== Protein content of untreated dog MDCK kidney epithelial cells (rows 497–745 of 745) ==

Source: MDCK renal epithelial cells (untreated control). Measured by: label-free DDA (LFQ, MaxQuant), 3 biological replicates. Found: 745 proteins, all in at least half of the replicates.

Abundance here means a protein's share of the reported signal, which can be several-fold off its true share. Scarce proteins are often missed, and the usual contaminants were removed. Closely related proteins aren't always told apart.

Gene,Name,Matched species,Share (%),Seen in
UCHL5,Ubiquitin carboxyl-terminal hydrolase isozyme L5,Bos taurus,0.03,3/3
Rars1,"Arginine--tRNA ligase, cytoplasmic",Homo sapiens,0.03,3/3
MARS1,"Methionine--tRNA ligase, cytoplasmic",Bos taurus,0.03,3/3
Eif3h,Eukaryotic translation initiation factor 3 subunit H,Homo sapiens,0.03,3/3
RPS24,Small ribosomal subunit protein eS24,Bos taurus,0.03,3/3
PPP2CA/PPP2CB,Serine/threonine-protein phosphatase 2A catalytic subunit alpha isoform,Bos taurus,0.03,3/3
DDX39B,Spliceosome RNA helicase DDX39B,Canis lupus,0.03,3/3
SSR1,Translocon-associated protein subunit alpha,Canis lupus,0.03,3/3
VAPA,Vesicle-associated membrane protein-associated protein A,Bos taurus,0.03,3/3
Kars1,Lysine--tRNA ligase,Cricetulus griseus,0.03,3/3
PSMA1,Proteasome subunit alpha type-1,Bos taurus,0.03,3/3
SSB,Lupus La protein homolog,Bos taurus,0.03,3/3
PRPF19,Pre-mRNA-processing factor 19,Bos taurus,0.03,2/3
PSMD1,26S proteasome non-ATPase regulatory subunit 1,Homo sapiens,0.029,3/3
PSMC6,26S proteasome regulatory subunit 10B,Bos taurus,0.029,3/3
EIF3G,Eukaryotic translation initiation factor 3 subunit G,Bos taurus,0.029,3/3
TMED10,Transmembrane emp24 domain-containing protein 10,Bos taurus,0.029,3/3
SHMT1,"Serine hydroxymethyltransferase, cytosolic",Bos taurus,0.029,3/3
JUP,Junction plakoglobin,Bos taurus,0.028,3/3
PSMB3,Proteasome subunit beta type-3,Bos taurus,0.028,3/3
ALDH18A1,Delta-1-pyrroline-5-carboxylate synthase,Homo sapiens,0.028,3/3
EIF3M,Eukaryotic translation initiation factor 3 subunit M,Bos taurus,0.028,3/3
Top1,DNA topoisomerase 1,Cricetulus griseus,0.028,3/3
MRPL12,Large ribosomal subunit protein bL12m,Bos taurus,0.028,2/3
DNAJA1,DnaJ homolog subfamily A member 1,Bos taurus,0.028,3/3
DDX46,Probable ATP-dependent RNA helicase DDX46,Homo sapiens,0.028,3/3
MTHFD1L,"Monofunctional C1-tetrahydrofolate synthase, mitochondrial",Homo sapiens,0.028,3/3
ELOC,Elongin-C,Bos taurus,0.028,3/3
ERH,Enhancer of rudimentary homolog,Bos taurus,0.028,3/3
AKR1A1,Aldo-keto reductase family 1 member A1,Bos taurus,0.027,3/3
PFDN2,Prefoldin subunit 2,Bos taurus,0.027,3/3
DDB1,DNA damage-binding protein 1,Bos taurus,0.027,3/3
MSN,Moesin,Bos taurus,0.027,3/3
ACO2,"Aconitate hydratase, mitochondrial",Homo sapiens,0.027,3/3
Dut,Deoxyuridine 5'-triphosphate nucleotidohydrolase,Homo sapiens,0.027,3/3
SF3A1,Splicing factor 3A subunit 1,Bos taurus,0.027,3/3
NAPA,Alpha-soluble NSF attachment protein,Bos taurus,0.027,2/3
SNX2,Sorting nexin-2,Bos taurus,0.027,3/3
COX6C,Cytochrome c oxidase subunit 6C,Bos taurus,0.026,3/3
AK2,"Adenylate kinase 2, mitochondrial",Bos taurus,0.026,3/3
IDH3A,"Isocitrate dehydrogenase [NAD] subunit alpha, mitochondrial",Bos taurus,0.026,3/3
COPB2,Coatomer subunit beta',Bos taurus,0.026,3/3
PSMD6,26S proteasome non-ATPase regulatory subunit 6,Bos taurus,0.026,3/3
Xpo1,Exportin-1,Homo sapiens,0.026,3/3
Rrm1,Ribonucleoside-diphosphate reductase large subunit,Homo sapiens,0.026,3/3
PPP2R1B,Serine/threonine-protein phosphatase 2A 65 kDa regulatory subunit A beta isoform,Homo sapiens,0.025,3/3
USP14,Ubiquitin carboxyl-terminal hydrolase 14,Bos taurus,0.025,3/3
IMMT,MICOS complex subunit MIC60,Homo sapiens,0.025,3/3
CACYBP,Calcyclin-binding protein,Bos taurus,0.025,3/3
LUC7L2,Putative RNA-binding protein Luc7-like 2,Homo sapiens,0.025,3/3
ATP5PD,"ATP synthase peripheral stalk subunit d, mitochondrial",Bos taurus,0.024,3/3
PTGR1,Prostaglandin reductase 1,Cavia porcellus,0.024,3/3
Sf3b1,Splicing factor 3B subunit 1,Homo sapiens,0.024,3/3
BZW2,eIF5-mimic protein 1,Homo sapiens,0.024,3/3
Anp32e,Acidic leucine-rich nuclear phosphoprotein 32 family member E,Homo sapiens,0.024,3/3
NOP58,Nucleolar protein 58,Homo sapiens,0.024,3/3
HNRNPA0,Heterogeneous nuclear ribonucleoprotein A0,Homo sapiens,0.024,3/3
CDC37,Hsp90 co-chaperone Cdc37,Bos taurus,0.024,3/3
Flna,Filamin-A,Mus musculus,0.024,3/3
Copg1,Coatomer subunit gamma-1,Bos taurus,0.024,3/3
CAPNS1,Calpain small subunit 1,Bos taurus,0.023,3/3
COPA,Coatomer subunit alpha,Bos taurus,0.023,3/3
PSMC3,26S proteasome regulatory subunit 6A,Homo sapiens,0.023,3/3
FKBP10,Peptidyl-prolyl cis-trans isomerase FKBP10,Bos taurus,0.023,3/3
RAB2A,Ras-related protein Rab-2A,Canis lupus,0.023,3/3
ETFB,Electron transfer flavoprotein subunit beta,Homo sapiens,0.023,3/3
Iqgap1,Ras GTPase-activating-like protein IQGAP1,Mus musculus,0.023,3/3
PSAT1,Phosphoserine aminotransferase,Homo sapiens,0.023,3/3
ALDH1L1,Cytosolic 10-formyltetrahydrofolate dehydrogenase,Homo sapiens,0.023,3/3
STT3A,Dolichyl-diphosphooligosaccharide--protein glycosyltransferase subunit STT3A,Canis lupus,0.022,3/3
Pafah1b3,Platelet-activating factor acetylhydrolase IB subunit alpha1,Bos taurus,0.022,3/3
Cpne3,Copine-3,Mus musculus,0.022,3/3
Capza1,F-actin-capping protein subunit alpha-1,Mus musculus,0.022,3/3
PPP2R2A,Serine/threonine-protein phosphatase 2A 55 kDa regulatory subunit B alpha isoform,Bos taurus,0.022,3/3
PSMD12,26S proteasome non-ATPase regulatory subunit 12,Bos taurus,0.022,3/3
MCM3,DNA replication licensing factor MCM3,Bos taurus,0.022,3/3
Psmc1,26S proteasome regulatory subunit 4,Homo sapiens,0.021,3/3
Hars1,"Histidine--tRNA ligase, cytoplasmic",Bos taurus,0.021,3/3
GLRX3,Glutaredoxin-3,Bos taurus,0.021,3/3
SARNP,SAP domain-containing ribonucleoprotein,Homo sapiens,0.021,3/3
UQCRC1,"Cytochrome b-c1 complex subunit 1, mitochondrial",Bos taurus,0.021,3/3
GART,Trifunctional purine biosynthetic protein adenosine-3,Bos taurus,0.02,3/3
PDCD5,Programmed cell death protein 5,Bos taurus,0.02,3/3
ARCN1,Coatomer subunit delta,Bos taurus,0.02,3/3
EIF3K,Eukaryotic translation initiation factor 3 subunit K,Bos taurus,0.02,3/3
Ttll12,Tubulin--tyrosine ligase-like protein 12,Homo sapiens,0.02,3/3
PFKP,"ATP-dependent 6-phosphofructokinase, platelet type",Homo sapiens,0.02,3/3
PDHA1,"Pyruvate dehydrogenase E1 component subunit alpha, somatic form, mitochondrial",Bos taurus,0.02,3/3
GLUD1/GLUD2,"Glutamate dehydrogenase 1, mitochondrial",Bos taurus,0.02,3/3
HPRT1,Hypoxanthine-guanine phosphoribosyltransferase,Canis lupus,0.02,3/3
CAD,Multifunctional protein CAD,Homo sapiens,0.02,3/3
PRPS2/PRPS1,Ribose-phosphate pyrophosphokinase 2,Bos taurus,0.02,3/3
RBM39,RNA-binding protein 39,Homo sapiens,0.02,3/3
HYOU1,Hypoxia up-regulated protein 1,Homo sapiens,0.02,3/3
ACOT7,Cytosolic acyl coenzyme A thioester hydrolase,Homo sapiens,0.02,3/3
ANXA7,Annexin A7,Bos taurus,0.02,3/3
CYCS,Cytochrome c,Canis lupus,0.019,3/3
CAND1,Cullin-associated NEDD8-dissociated protein 1,Bos taurus,0.019,3/3
ALDH7A1,Alpha-aminoadipic semialdehyde dehydrogenase,Bos taurus,0.019,3/3
AKR1B1,Aldo-keto reductase family 1 member B1,Bos taurus,0.019,3/3
Stom,Stomatin,Homo sapiens,0.019,3/3
LAP3,Cytosol aminopeptidase,Bos taurus,0.019,3/3
COPZ1,Coatomer subunit zeta-1,Bos taurus,0.019,3/3
SLC25A5,ADP/ATP translocase 2,Bos taurus,0.019,3/3
TOMM40,Mitochondrial import receptor subunit TOM40 homolog,Bos taurus,0.019,3/3
TNPO1,Transportin-1,Bos taurus,0.018,3/3
TFRC,Transferrin receptor protein 1,Canis lupus,0.018,3/3
Cbr3,Carbonyl reductase [NADPH] 3,Mus musculus,0.018,3/3
Npepps,Puromycin-sensitive aminopeptidase,Homo sapiens,0.018,3/3
CCAR2,Cell cycle and apoptosis regulator protein 2,Homo sapiens,0.018,3/3
PSMD3,26S proteasome non-ATPase regulatory subunit 3,Bos taurus,0.018,3/3
HDAC1,Histone deacetylase 1,Bos taurus,0.018,3/3
SRRT,Serrate RNA effector molecule homolog,Bos taurus,0.018,3/3
Prpf8,Pre-mRNA-processing-splicing factor 8,Homo sapiens,0.018,3/3
SUPT16H,FACT complex subunit SPT16,Homo sapiens,0.018,3/3
Psap,Prosaposin,Mus musculus,0.018,3/3
ARF6,ADP-ribosylation factor 6,Homo sapiens,0.017,3/3
RSU1,Ras suppressor protein 1,Bos taurus,0.017,3/3
Idh2,"Isocitrate dehydrogenase [NADP], mitochondrial",Bos taurus,0.017,3/3
APOD,Apolipoprotein D,Bos taurus,0.017,3/3
TPM1,Tropomyosin alpha-1 chain,Bos taurus,0.017,3/3
ADSS2,Adenylosuccinate synthetase isozyme 2,Homo sapiens,0.017,3/3
MAPK1,Mitogen-activated protein kinase 1,Bos taurus,0.017,3/3
MCM6,DNA replication licensing factor MCM6,Bos taurus,0.017,3/3
LTA4H,Leukotriene A-4 hydrolase,Bos taurus,0.017,3/3
Raly,RNA-binding protein Raly,Mus musculus,0.017,3/3
COPB1,Coatomer subunit beta,Bos taurus,0.017,3/3
Mcm4,DNA replication licensing factor MCM4,Homo sapiens,0.016,3/3
KPNA2,Importin subunit alpha-1,Homo sapiens,0.016,3/3
Gfpt1,Glutamine--fructose-6-phosphate aminotransferase [isomerizing] 1,Homo sapiens,0.016,3/3
RRBP1,Ribosome-binding protein 1,Canis lupus,0.016,3/3
DYNC1H1,Cytoplasmic dynein 1 heavy chain 1,Homo sapiens,0.016,3/3
CMPK1,UMP-CMP kinase,Bos taurus,0.016,3/3
GDI1,Rab GDP dissociation inhibitor alpha,Canis lupus,0.016,3/3
MCU,"Calcium uniporter protein, mitochondrial",Homo sapiens,0.016,3/3
Cndp2,Cytosolic non-specific dipeptidase,Bos taurus,0.016,3/3
HNRNPUL1,Heterogeneous nuclear ribonucleoprotein U-like protein 1,Homo sapiens,0.016,3/3
ANXA4,Annexin A4,Canis lupus,0.016,3/3
RBM47,RNA-binding protein 47,Canis lupus,0.016,3/3
IQGAP1,Ras GTPase-activating-like protein IQGAP1,Homo sapiens,0.016,3/3
TCEA1/TCEA2,Transcription elongation factor A protein 1,Bos taurus,0.015,3/3
Slc25a13/Slc25a12,"Electrogenic aspartate/glutamate antiporter SLC25A13, mitochondrial",Homo sapiens,0.015,3/3
Ctbp1/Ctbp2,C-terminal-binding protein 1,Bos taurus,0.015,3/3
DLST,"Dihydrolipoyllysine-residue succinyltransferase component of 2-oxoglutarate dehydrogenase complex, mitochondrial",Bos taurus,0.015,3/3
SEC23B,Protein transport protein Sec23B,Bos taurus,0.015,3/3
RPLP1,Large ribosomal subunit protein P1,Bos taurus,0.015,3/3
VBP1,Prefoldin subunit 3,Bos taurus,0.015,3/3
ALDH1A1,Aldehyde dehydrogenase 1A1,Bos taurus,0.015,3/3
SDHA,"Succinate dehydrogenase [ubiquinone] flavoprotein subunit, mitochondrial",Bos taurus,0.015,3/3
Tm9sf3,Transmembrane 9 superfamily member 3,Homo sapiens,0.014,3/3
UGDH,UDP-glucose 6-dehydrogenase,Bos taurus,0.014,3/3
SUB1,Activated RNA polymerase II transcriptional coactivator p15,Homo sapiens,0.014,3/3
RRM2,Ribonucleoside-diphosphate reductase subunit M2,Homo sapiens,0.014,3/3
DLD,"Dihydrolipoyl dehydrogenase, mitochondrial",Canis lupus,0.014,3/3
COPS4,COP9 signalosome complex subunit 4,Bos taurus,0.014,3/3
PSMA7,Proteasome subunit alpha type-7,Bos taurus,0.014,3/3
SMC2,Structural maintenance of chromosomes protein 2,Homo sapiens,0.014,3/3
SUCLA2,"Succinate--CoA ligase [ADP-forming] subunit beta, mitochondrial",Homo sapiens,0.014,3/3
DDX19A/DDX19B,ATP-dependent RNA helicase DDX19A,Bos taurus,0.014,3/3
MYO6,Unconventional myosin-VI,Bos taurus,0.014,3/3
RTCB,RNA-splicing ligase RtcB homolog,Bos taurus,0.014,3/3
EFTUD2,116 kDa U5 small nuclear ribonucleoprotein component,Bos taurus,0.013,3/3
ARPC5L,Actin-related protein 2/3 complex subunit 5-like protein,Bos taurus,0.013,3/3
Smarca5/Smarca1,SWI/SNF-related matrix-associated actin-dependent regulator of chromatin subfamily A member 5,Homo sapiens,0.013,3/3
CAV2,Caveolin-2,Canis lupus,0.013,3/3
AARS1,"Alanine--tRNA ligase, cytoplasmic",Homo sapiens,0.013,3/3
PFDN5,Prefoldin subunit 5,Bos taurus,0.013,3/3
HK2,Hexokinase-2,Equus caballus,0.012,3/3
PSME3,Proteasome activator complex subunit 3,Homo sapiens,0.012,3/3
LARS1,"Leucine--tRNA ligase, cytoplasmic",Homo sapiens,0.012,3/3
VPS35,Vacuolar protein sorting-associated protein 35,Bos taurus,0.012,3/3
PDCD6IP,Programmed cell death 6-interacting protein,Homo sapiens,0.012,3/3
SRI,Sorcin,Cricetulus griseus,0.012,3/3
Anxa11,Annexin A11,Mus musculus,0.012,3/3
NMT1,Glycylpeptide N-tetradecanoyltransferase 1,Bos taurus,0.012,3/3
DBNL,Drebrin-like protein,Bos taurus,0.012,3/3
Ewsr1,RNA-binding protein EWS,Homo sapiens,0.012,3/3
ACSL3,Fatty acid CoA ligase Acsl3,Homo sapiens,0.012,3/3
Dpysl3,Dihydropyrimidinase-related protein 3,Homo sapiens,0.012,3/3
CELF1,CUGBP Elav-like family member 1,Homo sapiens,0.012,3/3
Dkc1,H/ACA ribonucleoprotein complex subunit DKC1,Homo sapiens,0.011,3/3
PYCR2,Pyrroline-5-carboxylate reductase 2,Bos taurus,0.011,3/3
Aldh1l1,Cytosolic 10-formyltetrahydrofolate dehydrogenase,Mus musculus,0.011,3/3
LETM1,Mitochondrial proton/calcium exchanger protein,Bos taurus,0.011,3/3
Ctnnd1,Catenin delta-1,Homo sapiens,0.011,3/3
FTL,Ferritin light chain,Canis lupus,0.011,3/3
VAT1,Synaptic vesicle membrane protein VAT-1 homolog,Homo sapiens,0.011,3/3
CTSD,Cathepsin D,Canis lupus,0.011,3/3
USP10,Ubiquitin carboxyl-terminal hydrolase 10,Bos taurus,0.011,3/3
NAA15,"N-alpha-acetyltransferase 15, NatA auxiliary subunit",Homo sapiens,0.011,2/3
PPM1G,Protein phosphatase 1G,Bos taurus,0.01,3/3
ECPAS,Proteasome adapter and scaffold protein ECM29,Homo sapiens,0.01,3/3
Rcc2,Protein RCC2,Homo sapiens,0.01,3/3
PAPSS1,Bifunctional 3'-phosphoadenosine 5'-phosphosulfate synthase 1,Cavia porcellus,0.01,3/3
DLAT,"Dihydrolipoyllysine-residue acetyltransferase component of pyruvate dehydrogenase complex, mitochondrial",Bos taurus,0.01,3/3
Asns,Asparagine synthetase [glutamine-hydrolyzing],Homo sapiens,0.01,3/3
CTPS1,CTP synthase 1,Cricetulus griseus,0.01,3/3
DCTN2,Dynactin subunit 2,Bos taurus,0.01,3/3
SRP68,Signal recognition particle subunit SRP68,Canis lupus,0.01,3/3
KTN1,Kinectin,Vulpes vulpes,0.0099,3/3
GANAB,Neutral alpha-glucosidase AB,Homo sapiens,0.0099,3/3
TWF1,Twinfilin-1,Bos taurus,0.0099,3/3
Kif5b/Kif5c/Kif5a,Kinesin-1 heavy chain,Homo sapiens,0.0098,3/3
LONP1,"Lon protease homolog, mitochondrial",Bos taurus,0.0097,3/3
CKAP5,Cytoskeleton-associated protein 5,Homo sapiens,0.0097,3/3
PUF60,Poly(U)-binding-splicing factor PUF60,Bos taurus,0.0096,3/3
FIP1L1,Pre-mRNA 3'-end-processing factor FIP1,Homo sapiens,0.0093,3/3
Sf3b2,Splicing factor 3B subunit 2,Mus musculus,0.0092,3/3
PRMT5,Protein arginine N-methyltransferase 5,Bos taurus,0.0092,3/3
VDAC3,Non-selective voltage-gated ion channel VDAC3,Bos taurus,0.0091,3/3
ENO1,Alpha-enolase,Bos taurus,0.009,3/3
UBP5,Ubiquitin carboxyl-terminal hydrolase 5,Homo sapiens,0.009,3/3
NSFL1C,NSFL1 cofactor p47,Bos taurus,0.0089,3/3
UBE2C,Ubiquitin-conjugating enzyme E2 C,Bos taurus,0.0088,3/3
RDX,Radixin,Bos taurus,0.0086,3/3
PSMC4,26S proteasome regulatory subunit 6B,Bos taurus,0.0086,3/3
Coro1c,Coronin-1C,Homo sapiens,0.0085,3/3
Septin6/Septin11,Septin-6,Bos taurus,0.0085,3/3
NOP2,28S rRNA (cytosine(4447)-C(5))-methyltransferase,Homo sapiens,0.0084,3/3
GNPDA1,Glucosamine-6-phosphate deaminase 1,Bos taurus,0.0083,2/3
CDH1,Cadherin-1,Canis lupus,0.0082,3/3
IDE,Insulin-degrading enzyme,Bos taurus,0.0081,3/3
SDHB,"Succinate dehydrogenase [ubiquinone] iron-sulfur subunit, mitochondrial",Bos taurus,0.008,3/3
SNRPA1,U2 small nuclear ribonucleoprotein A',Homo sapiens,0.0079,3/3
CAT,Catalase,Canis lupus,0.0077,3/3
NDUFV1,"NADH dehydrogenase [ubiquinone] flavoprotein 1, mitochondrial",Bos taurus,0.0077,3/3
MANF,Mesencephalic astrocyte-derived neurotrophic factor,Bos taurus,0.0077,3/3
Tmem33,Transmembrane protein 33,Homo sapiens,0.0074,3/3
HMGCS1,"Hydroxymethylglutaryl-CoA synthase, cytoplasmic",Cricetulus griseus,0.0074,3/3
PSD,PH and SEC7 domain-containing protein 1,Bos taurus,0.0073,2/3
Prkar2a,cAMP-dependent protein kinase type II-alpha regulatory subunit,Bos taurus,0.0072,3/3
Sec31a,Protein transport protein Sec31A,Homo sapiens,0.0072,3/3
CAPZA2,F-actin-capping protein subunit alpha-2,Bos taurus,0.0065,3/3
SUCLG2,"Succinate--CoA ligase [GDP-forming] subunit beta, mitochondrial",Bos taurus,0.0064,3/3
AIFM1,"Apoptosis-inducing factor 1, mitochondrial",Homo sapiens,0.0064,2/3
PAK2,Serine/threonine-protein kinase PAK 2,Homo sapiens,0.0063,3/3
Snrnp200,U5 small nuclear ribonucleoprotein 200 kDa helicase,Homo sapiens,0.0055,3/3
GPD2,"Glycerol-3-phosphate dehydrogenase, mitochondrial",Bos taurus,0.0049,3/3
Gcn1,Stalled ribosome sensor GCN1,Homo sapiens,0.0047,3/3
PRAF2,PRA1 family protein 2,Bos taurus,0.0042,3/3
CPSF6,Cleavage and polyadenylation specificity factor subunit 6,Bos taurus,0.0042,3/3
Cbx5,Chromobox protein homolog 5,Homo sapiens,0.004,2/3
SFXN1,Sideroflexin-1,Bos taurus,0.0033,2/3
SSR4,Translocon-associated protein subunit delta,Bos taurus,0.0028,2/3
Stoml2,"Stomatin-like protein 2, mitochondrial",Bos taurus,0.0027,3/3
CLU,Clusterin,Canis lupus,0.0027,3/3
GIGYF2,GRB10-interacting GYF protein 2,Homo sapiens,0.0018,3/3
RBM4,RNA-binding protein 4,Bos taurus,0.0016,3/3
HNRNPH3,Heterogeneous nuclear ribonucleoprotein H3,Homo sapiens,0.0013,2/3